## Macaca mulatta HPCA (Neuron-specific calcium-binding protein hippocalcin) [F7HSC9]

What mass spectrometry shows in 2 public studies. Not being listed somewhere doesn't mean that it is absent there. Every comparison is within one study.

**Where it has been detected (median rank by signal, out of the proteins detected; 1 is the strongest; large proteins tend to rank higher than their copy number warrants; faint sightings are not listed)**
• hippocampus	#110 of 5800 (1 study)
• superior temporal gyrus	#200 of 6000 (1 study)
• supramarginal gyrus	#220 of 6200 (1 study)
• frontal pole	#250 of 6000 (1 study)
• hypothalamus	#310 of 6100 (1 study)
• primary visual cortex	#250 of 1200 (1 study)
• entorhinal cortex	#290 of 1300 (1 study)
• dorsolateral prefrontal cortex	#270 of 1100 (1 study)